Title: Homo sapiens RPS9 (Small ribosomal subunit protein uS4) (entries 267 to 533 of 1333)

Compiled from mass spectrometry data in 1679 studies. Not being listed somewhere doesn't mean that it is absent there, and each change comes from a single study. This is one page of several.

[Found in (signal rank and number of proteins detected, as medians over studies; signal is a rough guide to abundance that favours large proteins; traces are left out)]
- NLF cells  no. 140 of 3600 (1 study)
- H4 cells  no. 170 of 5100 (1 study)
- mesenchymal stem cells  no. 170 of 4800 (4 studies, 41 to 350)
- OCI-AML3 cells  no. 160 of 4300 (3 studies, 110 to 230)
- AML blasts  no. 190 of 5800 (2 studies, 36 to 340)
- HFF-1 cells (Homo sapiens with Monkeypox virus)  no. 140 of 3000 (1 study)
- 1BR3-hTERT cells  no. 210 of 7400 (1 study)
- HCC1937 cells  no. 160 of 4100 (1 study)
- Hs 578T cells  no. 190 of 5600 (2 studies, 180 to 190)
- transplanted colon organoids  no. 170 of 4700 (1 study)
- cardiac fibroblasts  no. 140 of 3200 (2 studies, 90 to 190)
- skin dermal-epidermal junction  no. 76 of 920 (1 study)
- iPSC-derived myoblasts  no. 190 of 5700 (1 study)
- breast lobules  no. 76 of 900 (1 study)
- A431/CCKBR cells  no. 150 of 3500 (1 study)
- PLB-985 cells  no. 200 of 5900 (1 study)
- neurons  no. 190 of 5800 (1 study)
- fibroblasts (Homo sapiens with Human betaherpesvirus 5)  no. 210 of 6900 (1 study)
- SK-N-SH cells (Homo sapiens with West Nile virus)  no. 140 of 3200 (1 study)
- liver metastasis  no. 220 of 7000 (1 study)
- Ewing sarcoma xenograft tumors (Homo sapiens with Mus musculus)  no. 190 of 5600 (1 study)
- OCI-AML5 cells  no. 200 of 5900 (1 study)
- EA.hy926 cells  no. 230 of 7900 (2 studies, 77 to 380)
- exocrine pancreas parenchyma  no. 130 of 2500 (1 study)
- MKL-1 cells (Homo sapiens with Merkel cell polyomavirus)  no. 160 of 3900 (1 study)
- A549-ACE2 cells  no. 200 of 5700 (3 studies, 160 to 510)
- NBL-S cells  no. 160 of 3900 (1 study)
- HL-60 cells  no. 180 of 4600 (6 studies, 75 to 560)
- SIG-M5 cells  no. 200 of 5800 (1 study)
- NCH82 cells  no. 130 of 2600 (1 study)
- umbilical vein endothelial cells  no. 170 of 4100 (6 studies, 86 to 380)
- skin fibroblasts  no. 170 of 3900 (10 studies, middle half 110 to 310)
- HaCaT cells (Homo sapiens with Human alphaherpesvirus 1)  no. 200 of 5800 (1 study)
- HSMM-C3 cells  no. 170 of 4100 (1 study)
- U2OS cells  no. 190 of 4800 (20 studies, middle half 110 to 330)
- N/TERT-1 keratinocytes  no. 220 of 6900 (1 study)
- A549 cells (Homo sapiens with Influenza B virus)  no. 200 of 5300 (1 study)
- SK-N-SH cells (Homo sapiens with Japanese encephalitis virus)  no. 150 of 3200 (1 study)
- BEAS-2B cells  no. 140 of 2500 (3 studies, 64 to 370)
- H460 cells  no. 190 of 4800 (2 studies, 39 to 340)
- esophageal epithelium  no. 140 of 2500 (1 study)
- intestinal organoid monolayers (Homo sapiens with microbial community)  no. 220 of 6300 (1 study)
- mature scar  no. 100 of 1400 (1 study)
- HSC-6 cells  no. 160 of 3200 (1 study)
- A549-ACE2 cells (Homo sapiens with Severe acute respiratory syndrome coronavirus 2)  no. 210 of 5700 (3 studies, 160 to 560)
- lentoid bodies  no. 260 of 8700 (1 study)
- ME-1 cells  no. 210 of 5800 (1 study)
- HFFF-TERT fibroblasts (Homo sapiens with Vaccinia virus)  no. 230 of 6900 (2 studies, 150 to 310)
- TIG-3 cells  no. 220 of 6700 (1 study)
- osteosarcoma cells  no. 230 of 7100 (1 study)
- KG-1a cells  no. 210 of 6000 (1 study)
- dermal lymphatic endothelial cells  no. 190 of 4600 (1 study)
- THP-1 macrophages  no. 170 of 4000 (10 studies, middle half 170 to 220)
- bone marrow stromal cells  no. 150 of 2800 (2 studies, 89 to 200)
- WI-38 cells  no. 140 of 2500 (1 study)
- RMG-1 cells  no. 140 of 2500 (1 study)
- colon organoids  no. 160 of 3300 (3 studies, 97 to 1000)
- ovarian carcinoma  no. 180 of 4400 (1 study)
- SW48 cells  no. 160 of 3400 (1 study)
- HFFF-TERT fibroblasts (Homo sapiens with human cytomegalovirus)  no. 210 of 5800 (1 study)
- U1 cells (Homo sapiens with Human immunodeficiency virus 1)  no. 220 of 6400 (1 study)
- THP-1 macrophages (Homo sapiens with Vaccinia virus)  no. 240 of 7200 (1 study)
- U-937 cells  no. 200 of 4900 (7 studies, 75 to 320)
- THP-1 cells  no. 190 of 4400 (20 studies, middle half 98 to 270)
- T cells  no. 170 of 3700 (7 studies, 48 to 800)
- metastatic pancreatic ductal adenocarcinoma tumor  no. 240 of 7000 (1 study)
- OVCAR-8 cells  no. 220 of 6000 (3 studies, 180 to 1000)
- stratum corneum  no. 170 of 3500 (1 study)
- induced regulatory T cells  no. 170 of 3500 (1 study)
- KCNR cells  no. 270 of 8700 (1 study)
- SUP-T1 cells  no. 150 of 2700 (2 studies, 110 to 180)
- differentiated neurons  no. 160 of 3200 (1 study)
- ACHN cells  no. 170 of 3400 (1 study)
- NB4 cells  no. 200 of 4900 (2 studies, 190 to 220)
- breast tumor  no. 160 of 3200 (9 studies, middle half 86 to 190)
- PANC-1 cells  no. 180 of 3800 (10 studies, middle half 160 to 220)
- KGN cells  no. 180 of 4100 (3 studies, 100 to 200)
- bone marrow mesenchymal stromal cells  no. 200 of 4800 (2 studies, 150 to 260)
- adrenal gland  no. 230 of 6300 (3 studies, 220 to 410)
- LUHMES cells  no. 200 of 4700 (2 studies, 45 to 360)
- epithelial cells  no. 160 of 2900 (1 study)
- CD34+ hematopoietic stem/progenitor cells  no. 240 of 7000 (1 study)
- dermal microvascular endothelial cells  no. 240 of 6700 (2 studies, 100 to 380)
- dentate gyrus  no. 200 of 4900 (1 study)
- hTERT RPE-1 cells  no. 250 of 7100 (3 studies, 190 to 550)
- HFFF-TERT fibroblasts  no. 240 of 6900 (2 studies, 150 to 330)
- honeycomb cyst airway  no. 180 of 3500 (1 study)
- RH36 cells  no. 190 of 4300 (1 study)
- Merkel cell carcinoma xenograft tumor (Homo sapiens with Mus musculus)  no. 310 of 11000 (1 study)
- RS4;11 cells  no. 230 of 5800 (1 study)
- N/TERT keratinocytes  no. 200 of 4700 (1 study)
- monocytes (Homo sapiens with Zika virus)  no. 160 of 2800 (1 study)
- bone marrow plasma cells  no. 210 of 4900 (2 studies, 150 to 270)
- Ishikawa cells  no. 220 of 5400 (2 studies)
- brainstem organoids  no. 160 of 3000 (1 study)
- MEL202 R625G-DEG cells  no. 270 of 7900 (1 study)
- prostate cancer organoids  no. 250 of 7100 (1 study)
- MCF7 cells  no. 190 of 4200 (37 studies, middle half 120 to 290)
- SK-BR-3 cells  no. 220 of 5600 (3 studies, 220 to 580)
- Expi293F cells  no. 180 of 3400 (1 study)
- SK-N-SH cells  no. 170 of 3300 (1 study)
- pancreatic cancer cells  no. 240 of 6300 (3 studies, 150 to 440)
- UT-7 cells  no. 230 of 5900 (1 study)
- VL-17A cells  no. 240 of 6100 (1 study)
- MRC-5 cells  no. 180 of 3500 (3 studies, 44 to 670)
- skull bone marrow  no. 200 of 4300 (1 study)
- pericytes (Homo sapiens with Severe acute respiratory syndrome coronavirus 2)  no. 240 of 6500 (1 study)
- bronchial epithelial cells (Homo sapiens with Severe acute respiratory syndrome-related coronavirus)  no. 220 of 5400 (1 study)
- bronchial epithelial cells (Homo sapiens with Severe acute respiratory syndrome coronavirus 2)  no. 220 of 5400 (1 study)
- cancer-associated fibroblasts  no. 250 of 6700 (2 studies, 59 to 450)
- bladder cancer cell lines  no. 220 of 4900 (1 study)
- CCRF-CEM cells  no. 190 of 3600 (1 study)
- Mono-Mac-6 cells  no. 240 of 6000 (1 study)
- liver microtissues  no. 110 of 1300 (1 study)
- HEK293T cells (Homo sapiens with Severe acute respiratory syndrome coronavirus 2)  no. 230 of 5200 (1 study)
- Huh7 cells (Homo sapiens with Severe acute respiratory syndrome coronavirus 2)  no. 240 of 5900 (2 studies, 140 to 340)
- lung alveoli  no. 130 of 1700 (1 study)
- pheochromocytoma cells  no. 190 of 3600 (1 study)
- WaGa cells (Homo sapiens with Merkel cell polyomavirus)  no. 200 of 4200 (1 study)
- CD3+ T cells  no. 180 of 3100 (1 study)
- Hs 766T cells  no. 160 of 2400 (2 studies, 150 to 160)
- head and neck squamous cell carcinoma tumor  no. 310 of 9200 (1 study)
- SUIT-2 cells  no. 150 of 2300 (2 studies, 140 to 170)
- HUVEC-CS cells  no. 250 of 5900 (1 study)
- HFE145 cells  no. 160 of 2400 (1 study)
- RD cells (Homo sapiens with Enterovirus A71)  no. 170 of 2600 (1 study)
- iPSC-derived podocytes  no. 190 of 3400 (1 study)
- MNT-1 cells  no. 250 of 5800 (2 studies, 140 to 360)
- iPSC-derived midbrain dopaminergic neurons  no. 270 of 6800 (2 studies, 100 to 440)
- melanoma tumor  no. 170 of 2700 (1 study)
- gastric tumor tissue immune cells  no. 130 of 1600 (1 study)
- T47D cells  no. 210 of 4300 (8 studies, middle half 120 to 230)
- CD4+ T cells  no. 240 of 5200 (4 studies, 84 to 440)
- luminal progenitor cells  no. 250 of 5800 (1 study)
- dermal fibroblasts  no. 240 of 5300 (10 studies, middle half 160 to 260)
- macrophages  no. 200 of 3600 (2 studies, 73 to 320)
- ML-2 cells  no. 250 of 5800 (1 study)
- A1847 cells  no. 220 of 4400 (1 study)
- HCC827 cells  no. 220 of 4500 (2 studies, 160 to 290)
- iPSC-derived microglia  no. 230 of 4800 (4 studies, 150 to 700)
- MDA-MB-468 cells  no. 250 of 5600 (5 studies, 96 to 460)
- Huh7 xenograft tumor (Homo sapiens with Mus musculus)  no. 220 of 4400 (1 study)
- MDA-MB-231 cells  no. 210 of 4100 (40 studies, middle half 140 to 340)
- placental villi  no. 190 of 3200 (1 study)
- MDA-MB-231-LM2 cells  no. 250 of 5600 (1 study)
- T-ALL cells  no. 230 of 4800 (2 studies, 120 to 340)
- olfactory mucosa  no. 190 of 3300 (1 study)
- P12-ICHIKAWA cells  no. 190 of 3300 (1 study)
- induced neurons  no. 260 of 5900 (5 studies, 75 to 680)
- Calu-3 cells  no. 290 of 7400 (2 studies, 87 to 490)
- triple-negative breast cancer cells  no. 160 of 2300 (1 study)
- H226 cells  no. 190 of 3100 (1 study)
- low-density neutrophils  no. 190 of 3200 (1 study)
- Kasumi-1 cells  no. 230 of 4500 (3 studies, 190 to 320)
- RPE1 cells  no. 180 of 3000 (6 studies, 64 to 330)
- myotubes  no. 170 of 2500 (3 studies, 110 to 300)
- intervertebral disc (Homo sapiens with Mycobacterium tuberculosis)  no. 130 of 1400 (1 study)
- duodenum  no. 120 of 1300 (2 studies, 100 to 150)
- MAST109 cells  no. 320 of 8700 (1 study)
- PL-21 cells  no. 260 of 5700 (1 study)
- naive B cells  no. 200 of 3300 (2 studies)
- UM-UC-3 cells  no. 220 of 4100 (2 studies, 78 to 370)
- colon  no. 170 of 2500 (10 studies, middle half 130 to 390)
- BT-474 cells  no. 260 of 5800 (4 studies, 84 to 500)
- peripheral blood mononuclear cells  no. 270 of 5900 (5 studies, 150 to 1100)
- bronchial epithelial cells  no. 210 of 3700 (3 studies, 120 to 220)
- podocytes  no. 180 of 2700 (2 studies, 160 to 200)
- MM.1S cells  no. 260 of 5600 (8 studies, middle half 190 to 520)
- ascending colon  no. 170 of 2300 (1 study)
- cerebral organoids  no. 260 of 5400 (9 studies, middle half 200 to 480)
- iPSC-derived cardioids  no. 240 of 4600 (1 study)
- liver spheroids  no. 220 of 3700 (2 studies, 210 to 220)
- WM-266-4 cells  no. 180 of 2500 (1 study)
- myoblasts  no. 180 of 2700 (2 studies, 140 to 220)
- Huh1 cells  no. 270 of 5900 (2 studies, 66 to 480)
- hepatic progenitor cells  no. 210 of 3400 (1 study)
- UMRC-2 cells  no. 180 of 2400 (1 study)
- epidermis  no. 150 of 1900 (5 studies, 120 to 420)
- gastric tumor tissue  no. 140 of 1500 (1 study)
- PEER cells  no. 210 of 3400 (1 study)
- ECRF24 cells  no. 210 of 3300 (1 study)
- C-33 A cells  no. 130 of 1400 (1 study)
- A549 cells (Homo sapiens with Severe acute respiratory syndrome coronavirus 2)  no. 230 of 4100 (4 studies, 100 to 310)
- LNCaP-abl cells  no. 160 of 1900 (1 study)
- AsPC-1 cells  no. 230 of 4000 (3 studies, 190 to 540)
- OE33 cells  no. 240 of 4600 (2 studies, 58 to 430)
- myoblasts (Homo sapiens with Zika virus)  no. 210 of 3300 (1 study)
- MKN45 cells  no. 180 of 2400 (1 study)
- LGG275 astrocytoma cells  no. 270 of 5300 (1 study)
- HSB-2 cells  no. 210 of 3300 (1 study)
- ARPE-19 cells  no. 300 of 6600 (2 studies, 120 to 480)
- hTERT-BJ-5ta fibroblasts  no. 180 of 2300 (1 study)
- H292 cells  no. 150 of 1700 (1 study)
- T2 cells  no. 260 of 4700 (1 study)
- SiHa cells (Homo sapiens with Human papillomavirus type 16)  no. 240 of 3900 (1 study)
- HPB-ALL cells  no. 220 of 3200 (1 study)
- BPH1 cells  no. 150 of 1600 (1 study)
- adipose-derived stem cells  no. 210 of 3100 (1 study)
- pancreatic stroma  no. 170 of 2000 (1 study)
- primary hepatocytes  no. 270 of 4900 (3 studies, 250 to 430)
- CD4+CCR6+ T cells  no. 270 of 5000 (1 study)
- HPDE cells  no. 190 of 2500 (1 study)
- cytotrophoblast progenitor cells  no. 210 of 2900 (1 study)
- SW1990 cells  no. 320 of 7000 (1 study)
- THP-1 cells (Homo sapiens with Mycobacterium marinum)  no. 210 of 3100 (1 study)
- fibroblasts (Homo sapiens with Murine respirovirus)  no. 330 of 7300 (1 study)
- HPAF-II cells  no. 240 of 3800 (2 studies, 120 to 350)
- HFFF2 cells (Homo sapiens with Human betaherpesvirus 5)  no. 320 of 6800 (1 study)
- Mast97 cells  no. 360 of 8700 (1 study)
- Calu-3 cells (Homo sapiens with Severe acute respiratory syndrome coronavirus 2)  no. 340 of 7400 (4 studies, 86 to 480)
- HepAD38 cells  no. 260 of 4400 (1 study)
- AML cells  no. 300 of 5800 (4 studies, 28 to 910)
- thyroid gland  no. 250 of 4000 (3 studies, 120 to 250)
- KBM-7 cells  no. 340 of 7500 (1 study)
- urothelial cells  no. 340 of 7500 (1 study)
- Huh-7 Lunet cells  no. 210 of 2700 (1 study)
- renal proximal tubular epithelial cells (Homo sapiens with BK polyomavirus)  no. 350 of 7500 (1 study)
- proximal tubular epithelial cells  no. 320 of 6400 (1 study)
- ERα-CALUX cells  no. 280 of 4700 (1 study)
- epithelium overlying fibroblastic foci  no. 200 of 2500 (1 study)
- OSU-CLL cells  no. 120 of 840 (1 study)
- granulosa cells  no. 260 of 4000 (4 studies, 110 to 2600)
- bone marrow leukemic blasts  no. 190 of 2200 (1 study)
- lung tumor  no. 280 of 4700 (5 studies, 97 to 2300)
- renal proximal tubular epithelial cells  no. 350 of 7500 (1 study)
- OMM2.5 cells  no. 240 of 3400 (1 study)
- distal colon  no. 160 of 1600 (1 study)
- HPAC cells  no. 200 of 2400 (3 studies, 200 to 220)
- NT2 cells  no. 320 of 6100 (2 studies, 78 to 570)
- urothelial cells (Homo sapiens with BK polyomavirus)  no. 360 of 7500 (1 study)
- articular chondrocytes  no. 260 of 4000 (2 studies, 240 to 280)
- MKN cells  no. 200 of 2200 (1 study)
- SK-OV-3 cells  no. 280 of 4400 (4 studies, 100 to 640)
- BT-20 cells  no. 320 of 6000 (2 studies, 70 to 580)
- proximal colon  no. 160 of 1600 (1 study)
- skin-derived mast cells  no. 270 of 4100 (1 study)
- pancreatic neuroendocrine neoplasm  no. 350 of 7000 (1 study)
- AMO-1 cells  no. 260 of 3900 (2 studies, 150 to 380)
- fibroblastic foci  no. 190 of 2000 (2 studies, 120 to 250)
- SeAx cells  no. 250 of 3500 (1 study)
- iPSC-derived cardiomyocytes  no. 290 of 4600 (8 studies, middle half 160 to 300)
- ABC-1 cells  no. 240 of 3300 (1 study)
- epidermis of skin equivalent  no. 260 of 3700 (1 study)
- cortical organoids  no. 290 of 4800 (5 studies, 190 to 620)
- endometrial organoids  no. 140 of 1100 (1 study)
- peripheral blood leukemia cells  no. 320 of 5600 (3 studies, 260 to 350)
- patient-derived glioblastoma cells  no. 270 of 4100 (1 study)
- Capan-2 cells  no. 210 of 2400 (3 studies, 210 to 220)
- nasal epithelium ALI culture (Homo sapiens with Severe acute respiratory syndrome coronavirus 2)  no. 280 of 4300 (1 study)
- lung airway cells  no. 160 of 1500 (1 study)
- nasal epithelium ALI culture  no. 280 of 4300 (1 study)
- pancreatic ductal adenocarcinoma cells  no. 160 of 1400 (1 study)
- iPSC-derived macrophages  no. 290 of 4500 (4 studies, 180 to 550)
- cerebellar white matter  no. 130 of 890 (1 study)
- mesangial cells  no. 360 of 6800 (1 study)
- hepatocytes  no. 260 of 3500 (7 studies, 180 to 540)
- regulatory T cells  no. 240 of 3100 (1 study)
- A549 cells (Homo sapiens with Human adenovirus C serotype 5)  no. 330 of 5600 (1 study)
- anterior lens capsule  no. 320 of 5500 (1 study)
- HFE cells  no. 180 of 1700 (1 study)
- conventional CD4+ T cells  no. 240 of 3000 (1 study)
- Ewing sarcoma cells  no. 380 of 7300 (1 study)
- H1944 cells  no. 230 of 2700 (1 study)
- choroid plexus organoids  no. 350 of 6300 (1 study)
- kidney tubular epithelial cells  no. 430 of 9200 (1 study)
- skin mast cells  no. 240 of 2900 (1 study)
- KMS-34 cells  no. 310 of 4700 (1 study)